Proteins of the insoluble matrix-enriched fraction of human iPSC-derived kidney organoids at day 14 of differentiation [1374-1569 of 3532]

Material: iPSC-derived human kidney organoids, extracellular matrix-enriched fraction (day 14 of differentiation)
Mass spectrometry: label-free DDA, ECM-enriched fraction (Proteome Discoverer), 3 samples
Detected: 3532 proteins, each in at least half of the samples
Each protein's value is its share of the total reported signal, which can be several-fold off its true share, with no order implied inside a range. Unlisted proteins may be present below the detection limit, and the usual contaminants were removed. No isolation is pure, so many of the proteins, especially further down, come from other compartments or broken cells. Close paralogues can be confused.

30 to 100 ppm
Glutathione peroxidase (A0A087WT12); Aladin (AAAS) [Q9NRG9]: annotated in: nucleus and nuclear pore complex; cDNA FLJ54503, highly similar to Acyl-coenzyme A thioesterase 1 (ACOT1) [B4DV16]; Disintegrin and metalloproteinase domain-containing protein 10 (ADAM10) [O14672]: annotated in: cell membrane and Golgi; Aminoacyl tRNA synthase complex-interacting multifunctional protein 1 (AIMP1) [Q12904]: annotated in: nucleus and cytoplasm; Aminoacyl tRNA synthase complex-interacting multifunctional protein 2 (AIMP2) [Q13155]: annotated in: cytoplasm and cytosol; Adenylate kinase 4, mitochondrial (AK4) [P27144]: annotated in: mitochondrion; A-kinase anchor protein 12 (AKAP12) [Q02952]: annotated in: cytoplasm and cell cortex; Aldehyde dehydrogenase family 16 member A1 (ALDH16A1) [Q8IZ83]; Ankyrin 3, node of Ranvier (Ankyrin G), isoform CRA_d (ANK3) [A8KA62]; AP-3 complex subunit delta-1 (AP3D1) [O14617]: annotated in: cytoplasm and Golgi; Acylamino-acid-releasing enzyme (APEH) [P13798]: annotated in: cytoplasm; Rho GTPase-activating protein 1 (ARHGAP1) [Q07960]: annotated in: cytoplasm; AT-rich interactive domain-containing protein 4B (ARID4B) [X6RCR8]; N-acylsphingosine amidohydrolase (acid ceramidase) 1, isoform CRA_c (ASAH1) [D3DSQ1]; ATPase family AAA domain-containing protein 2 (ATAD2) [Q6PL18]: annotated in: nucleus; V-type proton ATPase subunit A (ATP6V0A1) [Q53X12].
Ataxin-10 (ATXN10) [Q9UBB4]: annotated in: cytoplasm and perinuclear region; cDNA FLJ61383, highly similar to Serine/threonine-protein kinase 24 (B4DT57); Bromodomain adjacent to zinc finger domain protein 2A (BAZ2A) [J3KPG5]; Flavin reductase (NADPH) (BLVRB) [P30043]: annotated in: cytoplasm; Ester hydrolase C11orf54 (C11orf54) [Q9H0W9]: annotated in: nucleus and cytoplasm; Chromodomain-helicase-DNA-binding protein 2 (CHD2) [O14647]: annotated in: nucleus; CDGSH iron-sulfur domain-containing protein 2 (CISD2) [Q8N5K1]: annotated in: endoplasmic reticulum and mitochondrion; ATP-dependent clpX-like chaperone, mitochondrial (CLPX) [O76031]: annotated in: mitochondrion; Calponin (CNN2) [H3BVI6]; Calponin-3 (CNN3) [Q15417]; CCR4-NOT transcription complex subunit 1 (CNOT1) [A5YKK6]: annotated in: cytoplasm and p-body; Coatomer subunit gamma-2 (COPG2) [Q9UBF2]: annotated in: cytoplasm and cytosol; COP9 signalosome complex subunit 2 (COPS2) [P61201]: annotated in: cytoplasm and nucleus; COP9 constitutive photomorphogenic-like protein subunit 4 isoform 2 (COPS4) [D6RAX7]; COP9 signalosome complex subunit 6 (COPS6) [E7EM64]; Cytochrome c oxidase subunit 5B, mitochondrial (COX5B) [P10606]: annotated in: mitochondrion; Cysteine-rich protein 2 (CRIP2) [P52943].
Uncharacterized protein DKFZp762M013 (CRNKL1) [Q69YP1]; Casein kinase II subunit alpha' (CSNK2A2) [P19784]: annotated in: nucleus and cytoplasm; Cysteine and glycine-rich protein 2 (CSRP2) [F8VW96]; Collagen triple helix repeat-containing protein 1 (CTHRC1) [Q96CG8]: annotated in: secreted and extracellular space; Cullin-3 (CUL3) [Q13618]: annotated in: nucleus and Golgi; CXXC motif containing zinc binding protein (CZIB) [Q9NWV4]; DDB1- and CUL4-associated factor 13 (DCAF13) [A0A087WT20]; Probable ATP-dependent RNA helicase DDX23 (DDX23) [Q9BUQ8]: annotated in: nucleus and chromosome; Probable ATP-dependent RNA helicase DDX47 (DDX47) [Q9H0S4]: annotated in: nucleus and nucleolus; Dehydrogenase/reductase SDR family member 7 (DHRS7) [Q9Y394]: annotated in: endoplasmic reticulum; ATP-dependent RNA helicase DHX36 (DHX36) [E7EWK3]; Exosome complex exonuclease RRP44 (DIS3) [Q9Y2L1]: annotated in: cytoplasm and nucleus; DnaJ homolog subfamily A member 3, mitochondrial (DNAJA3) [Q96EY1]: annotated in: mitochondrion and cytoplasm; DnaJ homolog subfamily B member 11 (DNAJB11) [Q9UBS4]: annotated in: endoplasmic reticulum; dipeptidyl peptidase 3 (DPP3) [G3V180]; Developmental pluripotency-associated protein 4 (DPPA4) [Q7L190]: annotated in: nucleus; Cytoplasmic dynein 1 intermediate chain 2 (DYNC1I2) [Q13409]: annotated in: cytoplasm and cytoskeleton.
Cytoplasmic dynein 1 light intermediate chain 1 (DYNC1LI1) [Q9Y6G9]: annotated in: cytoplasm and chromosome; Probable rRNA-processing protein EBP2 (EBNA1BP2) [Q99848]: annotated in: nucleus and nucleolus; Proteasome adapter and scaffold protein ECM29 (ECPAS) [J3KN16]; alternative protein EDARADD (EDARADD) [L0R849]; Endothelial differentiation-related factor 1 (EDF1) [O60869]: annotated in: cytoplasm and nucleus; Eukaryotic translation initiation factor 2A (EIF2A) [Q9BY44]; Eukaryotic translation initiation factor 2 subunit 2 (EIF2S2) [P20042]: annotated in: cytoplasm and cytosol; Eukaryotic translation initiation factor 3 subunit G (EIF3G) [A8K5K5]; Eukaryotic translation initiation factor 3 subunit M (EIF3M) [Q7L2H7]: annotated in: cytoplasm; Eukaryotic translation initiation factor 4H (EIF4H) [Q15056]: annotated in: cytoplasm and perinuclear region; ELMO domain-containing protein 2 (ELMOD2) [Q8IZ81]; Elongin-B (ELOB) [Q15370]: annotated in: nucleus; Elongin-C (ELOC) [Q15369]: annotated in: nucleus; ER membrane protein complex subunit 1 (EMC1) [Q8N766]: annotated in: endoplasmic reticulum; EMI domain-containing protein 1 (EMID1) [B0QYK4]; Band 4.1-like protein 5 (EPB41L5) [Q9HCM4]: annotated in: cytoplasm and cell junction; Enhancer of rudimentary homolog (ERH) [P84090]: annotated in: nucleus.
Erlin-1 (ERLIN1) [O75477]: annotated in: endoplasmic reticulum; Eukaryotic peptide chain release factor subunit 1 (ETF1) [P62495]: annotated in: cytoplasm; Persulfide dioxygenase ETHE1, mitochondrial (ETHE1) [O95571]: annotated in: cytoplasm and nucleus; Exosome complex component 10 (EXOSC10) [Q01780]: annotated in: cytoplasm and nucleus; Thioredoxin reductase 1, cytoplasmic (F8W809); Acyl-CoA 6-desaturase (FADS2) [O95864]: annotated in: endoplasmic reticulum; FAS-associated factor 2 (FAF2) [Q96CS3]: annotated in: cytoplasm and lipid droplet; peptidylprolyl isomerase (FKBP8) [B2R8G6]; Peptidyl-prolyl cis-trans isomerase FKBP9 (FKBP9) [O95302]: annotated in: endoplasmic reticulum; Fragile X messenger ribonucleoprotein 1 (FMR1) [Q06787]: annotated in: cytoplasm and cytoplasmic ribonucleoprotein granule; Extracellular matrix organizing protein FRAS1 (FRAS1) [Q86XX4]: annotated in: cell membrane; H/ACA ribonucleoprotein complex subunit 1 (GAR1) [Q9NY12]: annotated in: nucleus and nucleolus; Transcriptional repressor p66-alpha (GATAD2A) [Q86YP4]: annotated in: nucleus and chromosome; cDNA FLJ59760, highly similar to 1,4-alpha-glucan branching enzyme (GBE1) [B4DUF1]; Rab GDP dissociation inhibitor alpha (GDI1) [P31150]: annotated in: cytoplasm and Golgi; cDNA FLJ54146, highly similar to Growth hormone-inducible transmembrane protein (GHITM) [B4DSV8]; Glutaredoxin-3 (GLRX3) [O76003]: annotated in: cytoplasm and cytosol.
Glia maturation factor beta (GMFB) [P60983]; Guanine nucleotide-binding protein G(i) subunit alpha-3 (GNAI3) [P08754]: annotated in: cytoplasm and cell membrane; Glycerol-3-phosphate dehydrogenase, mitochondrial (GPD2) [P43304]: annotated in: mitochondrion; cDNA FLJ33691 fis, clone BRAWH2002976, highly similar to GROWTH FACTOR RECEPTOR-BOUND PROTEIN 2 (GRB2) [B3KR50]; cDNA FLJ55466, highly similar to G-rich sequence factor 1 (GRSF1) [B7Z3R7]; General transcription factor 3C polypeptide 4 (GTF3C4) [Q9UKN8]: annotated in: nucleus; General transcription factor 3C polypeptide 5 (GTF3C5) [Q9Y5Q8]: annotated in: nucleus; Beta-hexosaminidase subunit beta (HEXB) [Q5URX0]; cDNA FLJ57155, highly similar to High mobility group protein 20A (HMG20A) [B4DMG1]; Hmox2 protein (HMOX2) [Q6FHB5]; Alpha-ketoglutarate dehydrogenase component 4 (KGD4) [P82909]: annotated in: mitochondrion; Protein lin-28 homolog B (LIN28B) [A0A1B0GVD3]; Lethal(2) giant larvae protein homolog 1 (LLGL1) [Q15334]: annotated in: early endosome membrane and Golgi; LPP protein (LPP) [B7ZLW0]; Lipopolysaccharide-responsive and beige-like anchor protein (LRBA) [P50851]: annotated in: cell membrane and endoplasmic reticulum; U6 snRNA-associated Sm-like protein LSm2 (LSM2) [Q9Y333]: annotated in: nucleus; Mesencephalic astrocyte-derived neurotrophic factor (MANF) [P55145]: annotated in: secreted and endoplasmic reticulum.
Methyl-CpG-binding protein 2 (MECP2) [A8K079]; RNA-binding protein MEX3A (MEX3A) [A1L020]: annotated in: cytoplasm and nucleus; Large ribosomal subunit protein uL15m (MRPL15) [Q9P015]: annotated in: mitochondrion; Large ribosomal subunit protein uL16m (MRPL16) [Q9NX20]: annotated in: mitochondrion; Large ribosomal subunit protein uL22m (MRPL22) [Q9NWU5]: annotated in: mitochondrion; Large ribosomal subunit protein mL37 (MRPL37) [Q9BZE1]: annotated in: mitochondrion; Small ribosomal subunit protein mS22 (MRPS22) [P82650]: annotated in: mitochondrion; 28S ribosomal protein S27, mitochondrial (MRPS27) [D6RH20]; 28S ribosomal protein S34, mitochondrial (MRPS34) [C9JJ19]; Small ribosomal subunit protein uS7m (MRPS7) [Q9Y2R9]: annotated in: mitochondrion; Small ribosomal subunit protein uS9m (MRPS9) [P82933]: annotated in: mitochondrion; Unconventional myosin-XVIIIa (MYO18A) [Q92614]: annotated in: Golgi and cytoplasm; N-alpha-acetyltransferase 10 (NAA10) [P41227]: annotated in: cytoplasm and nucleus; NADH dehydrogenase [ubiquinone] 1 beta subcomplex subunit 6 (NDUFB6) [O95139]: annotated in: mitochondrion; Serine/threonine-protein kinase Nek9 (NEK9) [Q8TD19]: annotated in: cytoplasm and nucleus; Nucleolar complex protein 4 homolog (NOC4L) [Q9BVI4]: annotated in: nucleus and nucleolus; Polynucleotide 5'-hydroxyl-kinase NOL9 (NOL9) [Q5SY16]: annotated in: nucleus and nucleolus.
Histone-lysine N-methyltransferase NSD2 (NSD2) [O96028]: annotated in: nucleus and chromosome; Tudor-interacting repair regulator protein (NUDT16L1) [Q9BRJ7]: annotated in: nucleus; Diphosphoinositol polyphosphate phosphohydrolase 2 (NUDT4) [Q9NZJ9]: annotated in: cytoplasm; cDNA FLJ55441, highly similar to Nuclear pore complex protein Nup133 (NUP133) [B4E206]; Nuclear pore complex protein Nup160 (NUP160) [Q12769]: annotated in: nucleus and nuclear pore complex; Nucleoporin NUP35 (NUP35) [Q8NFH5]: annotated in: nucleus and nuclear pore complex; Nuclear pore complex protein Nup88 (NUP88) [Q99567]: annotated in: nucleus and nuclear pore complex; Succinyl-CoA:3-ketoacid coenzyme A transferase 1, mitochondrial (OXCT1) [P55809]: annotated in: mitochondrion; Paired box protein Pax-8 (PAX8) [Q06710]: annotated in: nucleus; Propionyl-CoA carboxylase beta chain, mitochondrial (PCCB) [P05166]: annotated in: mitochondrion; cDNA PSEC0172 fis, clone PLACE1011835, highly similar to Procollagen C-endopeptidase enhancer 2 (PCOLCE2) [B3KQT8]; Na(+)/H(+) exchange regulatory cofactor NHE-RF3 (PDZK1) [Q5T2W1]: annotated in: membrane and cell membrane; 14 kDa phosphohistidine phosphatase (PHPT1) [Q9NRX4]: annotated in: cytoplasm; cDNA FLJ53321, highly similar to Homo sapiens pitrilysin metallopeptidase 1 (PITRM1), mRNA (PITRM1) [B4DH07]; procollagen-lysine,2-oxoglutarate 5-dioxygenase 2 (PLOD2) [E7ETU9]; Plexin-B2 (PLXNB2) [O15031]: annotated in: cell membrane; Polyribonucleotide nucleotidyltransferase 1, mitochondrial (PNPT1) [Q8TCS8]: annotated in: cytoplasm and mitochondrion.
Protein O-glucosyltransferase 2 (POGLUT2) [Q6UW63]: annotated in: endoplasmic reticulum; peptidyl-prolyl cis-trans isomerase D (PPID) [E5KN59]; 5'-AMP-activated protein kinase catalytic subunit alpha-1 (PRKAA1) [Q13131]: annotated in: cytoplasm and nucleus; cDNA, FLJ93335, highly similar to Homo sapiens PRP3 pre-mRNA processing factor 3 homolog (yeast) (PRPF3), mRNA (PRPF3) [B2R791]; Pre-mRNA-splicing factor 38A (PRPF38A) [Q8NAV1]: annotated in: nucleus; cDNA PSEC0048 fis, clone NT2RP2000028, highly similar to Serine protease 23 (PRSS23) [B3KQQ9]; cell migration-inducing protein 22 (PSME2) [Q2TNB3]; Prostaglandin F2 receptor negative regulator (PTGFRN) [Q9P2B2]: annotated in: endoplasmic reticulum and Golgi; Tyrosine-protein phosphatase non-receptor type 1 (PTPN1) [P18031]: annotated in: endoplasmic reticulum; KIAA0118 protein (RAB21) [Q96GX3]; Replication factor C subunit 2 (RFC2) [P35250]: annotated in: nucleus; mRNA cap guanine-N7 methyltransferase (RNMT) [A8K946]; Regulation of nuclear pre-mRNA domain-containing protein 1A (RPRD1A) [Q96P16]: annotated in: nucleus; Serine--tRNA ligase, mitochondrial (SARS2) [M0QWZ7]; Splicing factor, arginine/serine-rich 15 (SCAF4) [Q0P607]; Protein SCO1 homolog, mitochondrial (SCO1) [J3QL56]; Secernin-1 (SCRN1) [Q12765]: annotated in: cytoplasm.
Signal peptidase complex catalytic subunit SEC11 (SEC11A) [H0YNG3]; translocation protein sec62 (SEC62) [F8WCJ7]; cDNA FLJ14468 fis, clone MAMMA1000734, highly similar to Translocation protein SEC63 homolog (SEC63) [B3KNE7]; cDNA FLJ77519, highly similar to Homo sapiens secreted frizzled related protein mRNA (SFRP1) [A8KAM5]; Paired amphipathic helix protein Sin3a (SIN3A) [Q96ST3]: annotated in: nucleus and nucleolus; Mitochondrial dicarboxylate carrier (SLC25A10) [Q9UBX3]: annotated in: mitochondrion; SWI/SNF related, matrix associated, actin dependent regulator of chromatin, subfamily b, member 1, isoform CRA_c (SMARCB1) [G5E975]; SWI/SNF-related matrix-associated actin-dependent regulator of chromatin subfamily D member 1 (SMARCD1) [Q96GM5]: annotated in: nucleus; Spermine synthase (SMS) [P52788]; Sclerostin (SOST) [Q9BQB4]: annotated in: secreted and extracellular space; Serine/arginine repetitive matrix 1 isoform 2 (SRRM1) [A0A0S2Z4Z6]; Cohesin subunit SA-1 (STAG1) [Q8WVM7]: annotated in: nucleus and chromosome; Signal transducer and activator of transcription 1-alpha/beta (STAT1) [P42224]: annotated in: cytoplasm and nucleus; Protein SGT1 homolog (SUGT1) [Q9Y2Z0]: annotated in: cytoplasm and nucleus; Transgelin-2 (TAGLN2) [P37802]; Serine/threonine-protein kinase TAO1 (TAOK1) [Q7L7X3]: annotated in: cytoplasm; Treacle protein (TCOF1) [Q13428]: annotated in: nucleus and nucleolus.
Protein-glutamine gamma-glutamyltransferase 2 (TGM2) [P21980]: annotated in: cytoplasm and cytosol; Transmembrane 9 superfamily member (TM9SF4) [A0A0C4DFM1]; Mitochondrial import receptor subunit TOM20 homolog (TOMM20) [Q15388]: annotated in: mitochondrion; Titin (TTN) [C0JYZ2]; Ubiquitin-like modifier-activating enzyme 6 (UBA6) [A0AVT1]; cDNA FLJ55671, highly similar to Ubiquitin-associated protein 2-like (UBAP2L) [B4DYY5]; Ubiquitin-conjugating enzyme E2 D3 (UBE2D3) [H9KV45]; Ubiquitin-conjugating enzyme E2 N (UBE2N) [P61088]: annotated in: nucleus and cytoplasm; E3 UFM1-protein ligase 1 (UFL1) [O94874]: annotated in: endoplasmic reticulum and cytoplasm; U3 small nucleolar RNA-associated protein 15 homolog (UTP15) [Q8TED0]: annotated in: nucleus and nucleolus; U3 small nucleolar RNA-associated protein 18 homolog (UTP18) [Q9Y5J1]: annotated in: nucleus and nucleolus; U3 small nucleolar RNA-associated protein 4 homolog (UTP4) [Q969X6]: annotated in: nucleus and nucleolus; vasodilator-stimulated phosphoprotein isoform 2 (VASP) [A0A0S2Z4N8]; Vacuolar protein sorting-associated protein 4A (VPS4A) [Q9UN37]: annotated in: late endosome membrane and midbody; Tryptophan--tRNA ligase, cytoplasmic (WARS1) [P23381]: annotated in: cytoplasm; cDNA FLJ58174, highly similar to WW domain-binding protein 11 (WBP11) [B4DMD3]; WD repeat-containing protein 3 (WDR3) [Q9UNX4]: annotated in: nucleus and nucleolus.
WD repeat-containing protein 43 (WDR43) [Q15061]: annotated in: nucleus and nucleolus; WDR46 [A8K806]; Protein Wiz (WIZ) [B9EGQ5]; Crn-related protein kim1 (XAB2) [Q71SV8]; exportin-7 (XPO7) [E7ESC6]; Tyrosine-protein kinase (YES1) [J3QRU1]; Zinc finger protein 428 (ZNF428) [I6L9C8]; Zinc finger protein 638 (ZNF638) [Q14966]: annotated in: nucleus; Zinc finger Ran-binding domain-containing protein 2 (ZRANB2) [O95218]: annotated in: nucleus.